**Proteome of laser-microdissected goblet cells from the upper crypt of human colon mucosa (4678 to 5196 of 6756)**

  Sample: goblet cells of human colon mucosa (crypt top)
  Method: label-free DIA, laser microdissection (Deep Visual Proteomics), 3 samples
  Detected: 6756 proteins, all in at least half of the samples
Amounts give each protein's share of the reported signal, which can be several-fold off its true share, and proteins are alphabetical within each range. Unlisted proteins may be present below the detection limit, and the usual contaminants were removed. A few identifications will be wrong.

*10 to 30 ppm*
gene	protein
AAMP	Angio-associated migratory cell protein
ABCD1	ATP-binding cassette sub-family D member 1
ABCG2	Broad substrate specificity ATP-binding cassette transporter ABCG2
ABI3	ABI gene family member 3
ABI3BP	Target of Nesh-SH3
ACSL4	Long-chain-fatty-acid--CoA ligase 4
ACYP1	Acylphosphatase-1
ACYP2	Acylphosphatase-2
ADA2	Adenosine deaminase 2
ADAMTS17	A disintegrin and metalloproteinase with thrombospondin motifs 17
ADCY6	Adenylate cyclase type 6
AFG2B	ATPase family gene 2 protein homolog B
AGPAT1	1-acyl-sn-glycerol-3-phosphate acyltransferase alpha
AKAP12	A-kinase anchor protein 12
ALG12	Dol-P-Man:Man(7)GlcNAc(2)-PP-Dol alpha-1,6-mannosyltransferase
ALG8	Dolichyl pyrophosphate Glc1Man9GlcNAc2 alpha-1,3-glucosyltransferase
ANK2	Ankyrin-2
ANKLE2	Ankyrin repeat and LEM domain-containing protein 2
APC2	Adenomatous polyposis coli protein 2
ARAP1	Arf-GAP with Rho-GAP domain, ANK repeat and PH domain-containing protein 1
ARFGEF3	Brefeldin A-inhibited guanine nucleotide-exchange protein 3
ARHGAP21	Rho GTPase-activating protein 21
ARHGAP4	Rho GTPase-activating protein 4
ARID4A	AT-rich interactive domain-containing protein 4A
ARIH1	E3 ubiquitin-protein ligase ARIH1
ARL6IP4	ADP-ribosylation factor-like protein 6-interacting protein 4
ATG5	Autophagy protein 5
ATL1	Atlastin-1
ATP2B4	Plasma membrane calcium-transporting ATPase 4
ATP6V0A2	V-type proton ATPase 116 kDa subunit a 2
ATP9B	Probable phospholipid-transporting ATPase IIB
ATR	Serine/threonine-protein kinase ATR
AZU1	Azurocidin
B3GAT3	Galactosylgalactosylxylosylprotein 3-beta-glucuronosyltransferase 3
B4GAT1	Beta-1,4-glucuronyltransferase 1
BAIAP2	BAR/IMD domain-containing adapter protein 2
BCR	Breakpoint cluster region protein
BECN1	Beclin-1
BLOC1S5	Biogenesis of lysosome-related organelles complex 1 subunit 5
BMS1	Ribosome biogenesis protein BMS1 homolog
BORCS5	BLOC-1-related complex subunit 5
BRAT1	Integrator complex assembly factor BRAT1
BRD2	Bromodomain-containing protein 2
BRD8	Bromodomain-containing protein 8
BSCL2	Seipin
BUD13	BUD13 homolog
BYSL	Bystin
C11orf98	Uncharacterized protein C11orf98
C19orf53	Leydig cell tumor 10 kDa protein homolog
C1R	Complement C1r subcomponent
C1S	Complement C1s subcomponent
CALCOCO1	Calcium-binding and coiled-coil domain-containing protein 1
CALCOCO2	Calcium-binding and coiled-coil domain-containing protein 2
CAMK1	Calcium/calmodulin-dependent protein kinase type 1
CAPN7	Calpain-7
CBL	E3 ubiquitin-protein ligase CBL
CBX1	Chromobox protein homolog 1
CC2D1B	Coiled-coil and C2 domain-containing protein 1B
CCDC134	Coiled-coil domain-containing protein 134
CCDC85C	Coiled-coil domain-containing protein 85C
CCDC9B	Coiled-coil domain-containing protein 9B
CD58	Lymphocyte function-associated antigen 3
CDC20	Cell division cycle protein 20 homolog
CDC34	Ubiquitin-conjugating enzyme E2 R1
CDH13	Cadherin-13
CDK18	Cyclin-dependent kinase 18
CDS1	Phosphatidate cytidylyltransferase 1
CDX1	Homeobox protein CDX-1
CEACAM6	Cell adhesion molecule CEACAM6
CEBPZ	CCAAT/enhancer-binding protein zeta
CELF2	CUGBP Elav-like family member 2
CEP192	Centrosomal protein of 192 kDa
CEP43	Centrosomal protein 43
CERS6	Ceramide synthase 6
CFAP20	Cilia- and flagella-associated protein 20
CFDP1	Craniofacial development protein 1
CFTR	Cystic fibrosis transmembrane conductance regulator
CHGB	Secretogranin-1
CLEC16A	Protein CLEC16A
CLIC6	Chloride intracellular channel protein 6
CLSTN1	Calsyntenin-1
CMPK2	UMP-CMP kinase 2, mitochondrial
CMTM6	CKLF-like MARVEL transmembrane domain-containing protein 6
CNOT7	CCR4-NOT transcription complex subunit 7
COL15A1	Collagen alpha-1(XV) chain
COMMD7	COMM domain-containing protein 7
COQ3	Ubiquinone biosynthesis O-methyltransferase, mitochondrial
COQ8B	Atypical kinase COQ8B, mitochondrial
COX19	Cytochrome c oxidase assembly protein COX19
CRACD	Capping protein-inhibiting regulator of actin dynamics
CREG1	Protein CREG1
CRELD1	Protein disulfide isomerase CRELD1
CRIP2	Cysteine-rich protein 2
CRLF3	Cytokine receptor-like factor 3
CST4	Cystatin-S
CTDP1	RNA polymerase II subunit A C-terminal domain phosphatase
CTNNBL1	Beta-catenin-like protein 1
CTSH	Pro-cathepsin H
CWF19L1	CWF19-like protein 1
CYBB	NADPH oxidase 2
CYBRD1	Plasma membrane ascorbate-dependent reductase CYBRD1
DAB2	Disabled homolog 2
DBN1	Drebrin
DCAF1	DDB1- and CUL4-associated factor 1
DCAF7	DDB1- and CUL4-associated factor 7
DCK	Deoxycytidine kinase
DCTN5	Dynactin subunit 5
DDX19B	ATP-dependent RNA helicase DDX19B
DDX20	Probable ATP-dependent RNA helicase DDX20
DDX50	ATP-dependent RNA helicase DDX50
DDX52	Probable ATP-dependent RNA helicase DDX52
DDX56	Probable ATP-dependent RNA helicase DDX56
DENND10	DENN domain-containing protein 10
DGAT1	Diacylglycerol O-acyltransferase 1
DHRS13	Dehydrogenase/reductase SDR family member 13
DHX37	Probable ATP-dependent RNA helicase DHX37
DIDO1	Death-inducer obliterator 1
DLGAP4	Disks large-associated protein 4
DMAC1	Distal membrane-arm assembly complex protein 1
DMKN	Dermokine
DMTN	Dematin
DNAJB2	DnaJ homolog subfamily B member 2
DNAJC16	DnaJ homolog subfamily C member 16
DNAJC5	DnaJ homolog subfamily C member 5
DOCK8	Dedicator of cytokinesis protein 8
DRAP1	Dr1-associated corepressor
DTX4	E3 ubiquitin-protein ligase DTX4
DUS3L	tRNA-dihydrouridine(47) synthase [NAD(P)(+)]-like
DUSP12	Dual specificity protein phosphatase 12
DVL2	Segment polarity protein dishevelled homolog DVL-2
DYM	Dymeclin
EBNA1BP2	Probable rRNA-processing protein EBP2
EDEM3	ER degradation-enhancing alpha-mannosidase-like protein 3
EEF1AKMT4-ECE2	EEF1AKMT4-ECE2 readthrough transcript protein
EFNA1	Ephrin-A1
EIF4E2	Eukaryotic translation initiation factor 4E type 2
EIF4ENIF1	Eukaryotic translation initiation factor 4E transporter
ELOVL7	Very long chain fatty acid elongase 7
EML1	Echinoderm microtubule-associated protein-like 1
ENTPD1	Ectonucleoside triphosphate diphosphohydrolase 1
ENTPD8	Ectonucleoside triphosphate diphosphohydrolase 8
EP400	E1A-binding protein p400
EXOSC4	Exosome complex component RRP41
EXOSC6	Exosome complex component MTR3
EXOSC8	Exosome complex component RRP43
FABP3	Fatty acid-binding protein, heart
FABP4	Fatty acid-binding protein, adipocyte
FAM20B	Glycosaminoglycan xylosylkinase
FARP1	FERM, ARHGEF and pleckstrin domain-containing protein 1
FBLN1	Fibulin-1
FEZ2	Fasciculation and elongation protein zeta-2
FHIP2B	FHF complex subunit HOOK-interacting protein 2B
FLYWCH2	FLYWCH family member 2
FRK	Tyrosine-protein kinase FRK
FTO	Alpha-ketoglutarate-dependent dioxygenase FTO
FXR2	RNA-binding protein FXR2
GABARAP	Gamma-aminobutyric acid receptor-associated protein
GABPA	GA-binding protein alpha chain
GALNT6	Polypeptide N-acetylgalactosaminyltransferase 6
GALNT8	Probable polypeptide N-acetylgalactosaminyltransferase 8
GAS6	Growth arrest-specific protein 6
GATAD2B	Transcriptional repressor p66-beta
GATD1	Glutamine amidotransferase-like class 1 domain-containing protein 1
GCG	Pro-glucagon
GCNT3	Beta-1,3-galactosyl-O-glycosyl-glycoprotein beta-1,6-N-acetylglucosaminyltransferase 3
GGT7	Glutathione hydrolase 7
GK	Glycerol kinase
GNG2	Guanine nucleotide-binding protein G(I)/G(S)/G(O) subunit gamma-2
GNL2	Nucleolar GTP-binding protein 2
GNPAT	Dihydroxyacetone phosphate acyltransferase
GPC4	Glypican-4
GPCPD1	Glycerophosphocholine phosphodiesterase GPCPD1
GPR108	Protein GPR108
GPR15LG	Protein GPR15LG
GPR89A/GPR89B	Golgi pH regulator A
GRB7	Growth factor receptor-bound protein 7
GSE1	Genetic suppressor element 1
GTF2A1	Transcription initiation factor IIA subunit 1
GTF3C1	General transcription factor 3C polypeptide 1
GTF3C3	General transcription factor 3C polypeptide 3
GUCY2C	Guanylyl cyclase C
HBS1L	HBS1-like protein
HELLS	Lymphoid-specific helicase
HELZ	Probable helicase with zinc finger domain
HIP1	Huntingtin-interacting protein 1
HLA-E	HLA class I histocompatibility antigen, alpha chain E
HLA-F	HLA class I histocompatibility antigen, alpha chain F
HNF1A	Hepatocyte nuclear factor 1-alpha
HPDL	4-hydroxyphenylpyruvate dioxygenase-like protein
HRG	Histidine-rich glycoprotein
HSD17B7	3-keto-steroid reductase/17-beta-hydroxysteroid dehydrogenase 7
HSPA4L	Heat shock 70 kDa protein 4L
IGFBP7	Insulin-like growth factor-binding protein 7
IGHV2-5	Immunoglobulin heavy variable 2-5
IGLV3-9	Immunoglobulin lambda variable 3-9
IMPDH1	Inosine-5'-monophosphate dehydrogenase 1
INAVA	Innate immunity activator protein
INTS11	Integrator complex subunit 11
INTS12	Integrator complex subunit 12
INTS3	Integrator complex subunit 3
INTS6	Integrator complex subunit 6
IQSEC2	IQ motif and SEC7 domain-containing protein 2
IREB2	Iron-responsive element-binding protein 2
ISG20	Interferon-stimulated gene 20 kDa protein
ITIH4	Inter-alpha-trypsin inhibitor heavy chain H4
ITPR1	Inositol 1,4,5-trisphosphate-gated calcium channel ITPR1
JAG1	Protein jagged-1
JPH1	Junctophilin-1
KCNN4	Intermediate conductance calcium-activated potassium channel protein 4
KCTD5	BTB/POZ domain-containing protein KCTD5
KDELR2	ER lumen protein-retaining receptor 2
KHK	Ketohexokinase
KIAA1191	Putative monooxygenase p33MONOX
KIF13A	Kinesin-like protein KIF13A
KIF16B	Kinesin-like protein KIF16B
KIF1B	Kinesin-like protein KIF1B
KIF3B	Kinesin-like protein KIF3B
KLC2	Kinesin light chain 2
KLF5	Krueppel-like factor 5
KLHDC4	Kelch domain-containing protein 4
KNG1	Kininogen-1
L1TD1	LINE-1 type transposase domain-containing protein 1
LAMC2	Laminin subunit gamma-2
LCP2	Lymphocyte cytosolic protein 2
LETMD1	LETM1 domain-containing protein 1
LIMS1	LIM and senescent cell antigen-like-containing domain protein 1
LRATD1	Protein LRATD1
LRCH1	Leucine-rich repeat and calponin homology domain-containing protein 1
LSM5	U6 snRNA-associated Sm-like protein LSm5
LTV1	Protein LTV1 homolog
MAD1L1	Mitotic spindle assembly checkpoint protein MAD1
MADD	MAP kinase-activating death domain protein
MAML1	Mastermind-like protein 1
MAN2B2	Epididymis-specific alpha-mannosidase
MAOB	Amine oxidase [flavin-containing] B
MAPK8	Mitogen-activated protein kinase 8
MCFD2	Multiple coagulation factor deficiency protein 2
MCTP1	Multiple C2 and transmembrane domain-containing protein 1
MCUR1	Mitochondrial calcium uniporter regulator 1
MEAK7	MTOR-associated protein MEAK7
MECP2	Methyl-CpG-binding protein 2
MED16	Mediator of RNA polymerase II transcription subunit 16
MED24	Mediator of RNA polymerase II transcription subunit 24
METTL13	eEF1A lysine and N-terminal methyltransferase
MFSD4A	Major facilitator superfamily domain-containing protein 4A
MICAL2	[F-actin]-monooxygenase MICAL2
MICALL1	MICAL-like protein 1
MIEF1	Mitochondrial dynamics protein MIEF1
MMGT1	ER membrane protein complex subunit 5
MMP14	Matrix metalloproteinase-14
MMTAG2	Multiple myeloma tumor-associated protein 2
MOCS3	Adenylyltransferase and sulfurtransferase MOCS3
MORF4L2	Mortality factor 4-like protein 2
MPG	DNA-3-methyladenine glycosylase
MRPS17	Small ribosomal subunit protein uS17m
MSH3	DNA mismatch repair protein Msh3
MTARC1	Mitochondrial amidoxime-reducing component 1
MTCL1	Microtubule cross-linking factor 1
MTFMT	Methionyl-tRNA formyltransferase, mitochondrial
MTIF3	Translation initiation factor IF-3, mitochondrial
MTRR	Methionine synthase reductase
MTUS1	Microtubule-associated tumor suppressor 1
MYCBP2	E3 ubiquitin-protein ligase MYCBP2
MYEF2	Myelin expression factor 2
MYORG	Myogenesis-regulating glycosidase
NACC1	Nucleus accumbens-associated protein 1
NCAPD2	Condensin complex subunit 1
NCAPG	Condensin complex subunit 3
NCKIPSD	NCK-interacting protein with SH3 domain
NDUFAB1	Acyl carrier protein, mitochondrial
NDUFAF1	Complex I intermediate-associated protein 30, mitochondrial
NDUFAF6	NADH dehydrogenase (ubiquinone) complex I, assembly factor 6
NDUFAF7	Protein arginine methyltransferase NDUFAF7, mitochondrial
NEBL	Nebulette
NEDD1	Protein NEDD1
NEO1	Neogenin
NF1	Neurofibromin
NFATC2IP	NFATC2-interacting protein
NFIA	Nuclear factor 1 A-type
NFKBIB	NF-kappa-B inhibitor beta
NMNAT1	Nicotinamide/nicotinic acid mononucleotide adenylyltransferase 1
NMNAT3	Nicotinamide/nicotinic acid mononucleotide adenylyltransferase 3
NMT2	Glycylpeptide N-tetradecanoyltransferase 2
NOA1	Nitric oxide-associated protein 1
NOC2L	Nucleolar complex protein 2 homolog
NOL11	Nucleolar protein 11
NOL3	Nucleolar protein 3
NOL6	Nucleolar protein 6
NOP9	Nucleolar protein 9
NPM3	Nucleoplasmin-3
NRBF2	Nuclear receptor-binding factor 2
NT5E	5'-nucleotidase
NTHL1	Endonuclease III-like protein 1
NTMT1	N-terminal Xaa-Pro-Lys N-methyltransferase 1
NUB1	NEDD8 ultimate buster 1
NUBP2	Cytosolic Fe-S cluster assembly factor NUBP2
NUDT3	Diphosphoinositol polyphosphate phosphohydrolase 1
NUP188	Nucleoporin NUP188
NUP35	Nucleoporin NUP35
NUP58	Nucleoporin p58/p45
OASL	2'-5'-oligoadenylate synthase-like protein
OBSCN	Obscurin
OLFM4	Olfactomedin-4
ORC4	Origin recognition complex subunit 4
OSBPL3	Oxysterol-binding protein-related protein 3
OSTC	Oligosaccharyltransferase complex subunit OSTC
OXNAD1	Oxidoreductase NAD-binding domain-containing protein 1
OXR1	Oxidation resistance protein 1
P4HA1	Prolyl 4-hydroxylase subunit alpha-1
PAAF1	Proteasomal ATPase-associated factor 1
PAF1	RNA polymerase II-associated factor 1 homolog
PANK3	Pantothenate kinase 3
PARL	Presenilin-associated rhomboid-like protein, mitochondrial
PARVB	Beta-parvin
PCF11	Pre-mRNA cleavage complex 2 protein Pcf11
PCSK1N	ProSAAS
PDCL	Phosducin-like protein
PDE5A	cGMP-specific 3',5'-cyclic phosphodiesterase
PDLIM7	PDZ and LIM domain protein 7
PDP1	[Pyruvate dehydrogenase [acetyl-transferring]]-phosphatase 1, mitochondrial
PDRG1	p53 and DNA damage-regulated protein 1
PDSS1	All trans-polyprenyl-diphosphate synthase PDSS1
PDZK1	Na(+)/H(+) exchange regulatory cofactor NHE-RF3
PELP1	Proline-, glutamic acid- and leucine-rich protein 1
PEX5	Peroxisomal targeting signal 1 receptor
PFKFB3	6-phosphofructo-2-kinase/fructose-2,6-bisphosphatase 3
PHACTR2	Phosphatase and actin regulator 2
PHAX	Phosphorylated adapter RNA export protein
PIBF1	Progesterone-induced-blocking factor 1
PIGU	GPI-anchor transamidase component PIGU
PIK3C2B	Phosphatidylinositol 4-phosphate 3-kinase C2 domain-containing subunit beta
PISD	Phosphatidylserine decarboxylase proenzyme, mitochondrial
PLCG1	1-phosphatidylinositol 4,5-bisphosphate phosphodiesterase gamma-1
PLPP6	Polyisoprenoid diphosphate/phosphate phosphohydrolase PLPP6
PLXNB1	Plexin-B1
PNPLA4	Patatin-like phospholipase domain-containing protein 4
PNPLA8	Calcium-independent phospholipase A2-gamma
POLD2	DNA polymerase delta subunit 2
POLE3	DNA polymerase epsilon subunit 3
POLG	DNA polymerase subunit gamma-1
POLR1A	DNA-directed RNA polymerase I subunit RPA1
POLR3A	DNA-directed RNA polymerase III subunit RPC1
POLRMT	DNA-directed RNA polymerase, mitochondrial
POP7	Ribonuclease P protein subunit p20
PPCDC	Phosphopantothenoylcysteine decarboxylase
PPIC	Peptidyl-prolyl cis-trans isomerase C
PPP1R8	Nuclear inhibitor of protein phosphatase 1
PPP2R1B	Serine/threonine-protein phosphatase 2A 65 kDa regulatory subunit A beta isoform
PPP6R1	Serine/threonine-protein phosphatase 6 regulatory subunit 1
PREPL	Prolyl endopeptidase-like
PRKAR2B	cAMP-dependent protein kinase type II-beta regulatory subunit
PRKRA	Interferon-inducible double-stranded RNA-dependent protein kinase activator A
PROM2	Prominin-2
PRORP	Mitochondrial ribonuclease P catalytic subunit
PROS1	Vitamin K-dependent protein S
PRR4	Isoform of P02810, Proline-rich protein 4
PRRC2B	Protein PRRC2B
PRUNE1	Exopolyphosphatase PRUNE1
PTPMT1	Phosphatidylglycerophosphatase and protein-tyrosine phosphatase 1
PTPRE	Receptor-type tyrosine-protein phosphatase epsilon
PTRH2	Peptidyl-tRNA hydrolase 2, mitochondrial
PUS7	Pseudouridylate synthase 7 homolog
PWP1	Periodic tryptophan protein 1 homolog
PWP2	Periodic tryptophan protein 2 homolog
RAB11FIP4	Rab11 family-interacting protein 4
RAB12	Ras-related protein Rab-12
RAB23	Ras-related protein Rab-23
RAB24	Ras-related protein Rab-24
RAB33B	Ras-related protein Rab-33B
RAP1GAP2	Rap1 GTPase-activating protein 2
RASA2	Ras GTPase-activating protein 2
RBBP5	Retinoblastoma-binding protein 5
RBKS	Ribokinase
RBM33	RNA-binding protein 33
RBMXL1	RNA binding motif protein, X-linked-like-1
REEP4	Receptor expression-enhancing protein 4
REEP6	Receptor expression-enhancing protein 6
RETREG2	Reticulophagy regulator 2
RGS10	Regulator of G-protein signaling 10
RICTOR	Rapamycin-insensitive companion of mTOR
RINT1	RAD50-interacting protein 1
RMND1	Required for meiotic nuclear division protein 1 homolog
RNF123	E3 ubiquitin-protein ligase RNF123
RNF181	E3 ubiquitin-protein ligase RNF181
RPA3	Replication protein A 14 kDa subunit
RPAP1	RNA polymerase II-associated protein 1
RRP1	Ribosomal RNA processing protein 1 homolog A
RRP12	RRP12-like protein
RRP1B	Ribosomal RNA processing protein 1 homolog B
RRP8	Ribosomal RNA-processing protein 8
RSF1	Remodeling and spacing factor 1
RUNX1	Runt-related transcription factor 1
RWDD1	RWD domain-containing protein 1
RXRB	Retinoic acid receptor RXR-beta
SAMD1	Sterile alpha motif domain-containing protein 1
SAMD9	Sterile alpha motif domain-containing protein 9
SAP30BP	SAP30-binding protein
SCAF11	Protein SCAF11
SCARB1	Scavenger receptor class B member 1
SCOC	Short coiled-coil protein
SEC61G	Protein transport protein Sec61 subunit gamma
SECISBP2L	Selenocysteine insertion sequence-binding protein 2-like
SELENOI	Ethanolaminephosphotransferase 1
SERPINB8	Serpin B8
SFSWAP	Splicing factor, suppressor of white-apricot homolog
SFXN5	Sideroflexin-5
SH2D7	SH2 domain-containing protein 7
SI	Sucrase-isomaltase, intestinal
SIRT3	NAD-dependent protein deacetylase sirtuin-3, mitochondrial
SLC1A1	Excitatory amino acid transporter 3
SLC25A40	Mitochondrial glutathione transporter SLC25A40
SLC9A6	Sodium/hydrogen exchanger 6
SMARCC1	SWI/SNF complex subunit SMARCC1
SNAPIN	SNARE-associated protein Snapin
SNTB1	Beta-1-syntrophin
SP100	Nuclear autoantigen Sp-100
SPAG1	Sperm-associated antigen 1
SPAST	Spastin
SPG11	Spatacsin
SPG21	Maspardin
SPTY2D1	Protein SPT2 homolog
SRA1	Steroid receptor RNA activator 1
SRBD1	S1 RNA-binding domain-containing protein 1
SSR2	Translocon-associated protein subunit beta
SST	Somatostatin
ST6GAL1	Beta-galactoside alpha-2,6-sialyltransferase 1
STAT2	Signal transducer and activator of transcription 2
STAU2	Double-stranded RNA-binding protein Staufen homolog 2
STK11IP	Serine/threonine-protein kinase 11-interacting protein
STK25	Serine/threonine-protein kinase 25
STRN4	Striatin-4
STS	Steryl-sulfatase
STX16	Syntaxin-16
STX17	Syntaxin-17
STX6	Syntaxin-6
STXBP1	Syntaxin-binding protein 1
SYMPK	Symplekin
SYNM	Synemin
SYNPO2	Synaptopodin-2
TARBP1	tRNA (guanosine(18)-2'-O)-methyltransferase TARBP1
TBC1D10B	TBC1 domain family member 10B
TBC1D24	TBC1 domain family member 24
TBC1D8B	TBC1 domain family member 8B
TCF20	Transcription factor 20
TDRD7	Tudor domain-containing protein 7
TESK2	Dual specificity testis-specific protein kinase 2
TEX10	Testis-expressed protein 10
TGFBRAP1	Transforming growth factor-beta receptor-associated protein 1
TGS1	Trimethylguanosine synthase
THBS4	Thrombospondin-4
THOC5	THO complex subunit 5
TK1	Thymidine kinase, cytosolic
TK2	Thymidine kinase 2, mitochondrial
TMBIM1	Protein lifeguard 3
TMEM102	Transmembrane protein 102
TMEM132A	Transmembrane protein 132A
TMEM177	Transmembrane protein 177
TMEM209	Transmembrane protein 209
TMPPE	Transmembrane protein with metallophosphoesterase domain
TMPRSS4	Transmembrane protease serine 4
TNIK	TRAF2 and NCK-interacting protein kinase
TNIP1	TNFAIP3-interacting protein 1
TNK1	Non-receptor tyrosine-protein kinase TNK1
TNPO2	Transportin-2
TNS1	Tensin-1
TRAF3IP2	E3 ubiquitin ligase TRAF3IP2
TRAPPC2/TRAPPC2B	Trafficking protein particle complex subunit 2
TRIM26	Tripartite motif-containing protein 26
TRIM32	E3 ubiquitin-protein ligase TRIM32
TRIM4	E3 ubiquitin-protein ligase TRIM4
TRIP13	Pachytene checkpoint protein 2 homolog
TRIR	Telomerase RNA component interacting RNase
TRPT1	tRNA 2'-phosphotransferase 1
TRUB1	Pseudouridylate synthase TRUB1
TSC2	Tuberin
TTC39B	Tetratricopeptide repeat protein 39B
TTC4	Tetratricopeptide repeat protein 4
TYW5	tRNA wybutosine-synthesizing protein 5
UBE4B	Ubiquitin conjugation factor E4 B
UBL3	Ubiquitin-like protein 3
UBQLN4	Ubiquilin-4
UBR3	E3 ubiquitin-protein ligase UBR3
UBR5	E3 ubiquitin-protein ligase UBR5
UNC119B	Protein unc-119 homolog B
UNG	Uracil-DNA glycosylase
UNK	RING finger protein unkempt homolog
USP36	Ubiquitin carboxyl-terminal hydrolase 36
UTP14A	U3 small nucleolar RNA-associated protein 14 homolog A
UTP18	U3 small nucleolar RNA-associated protein 18 homolog
UTP3	Something about silencing protein 10
UTP4	U3 small nucleolar RNA-associated protein 4 homolog
VAMP2	Vesicle-associated membrane protein 2
VARS2	Valine--tRNA ligase, mitochondrial
VPS37B	Vacuolar protein sorting-associated protein 37B
VPS8	Vacuolar protein sorting-associated protein 8 homolog
VWA1	von Willebrand factor A domain-containing protein 1
WAPL	Wings apart-like protein homolog
WDR36	WD repeat-containing protein 36
WDR5	WD repeat-containing protein 5
WDR70	WD repeat-containing protein 70
WIPF1	WAS/WASL-interacting protein family member 1
WTAP	Pre-mRNA-splicing regulator WTAP
WWP2	NEDD4-like E3 ubiquitin-protein ligase WWP2
XPO5	Exportin-5
XPO6	Exportin-6
XRN1	5'-3' exoribonuclease 1
XYLB	Xylulose kinase
YBX2	Y-box-binding protein 2
YJU2	Splicing factor YJU2
YY1	Transcriptional repressor protein YY1
ZC3H18	Zinc finger CCCH domain-containing protein 18
ZC3H4	Zinc finger CCCH domain-containing protein 4
ZC3H7B	Zinc finger CCCH domain-containing protein 7B
ZDHHC3	Palmitoyltransferase ZDHHC3
ZFAND2B	AN1-type zinc finger protein 2B
ZFYVE16	Zinc finger FYVE domain-containing protein 16
ZNF106	Zinc finger protein 106
ZNF143	Zinc finger protein 143
ZNF318	Zinc finger protein 318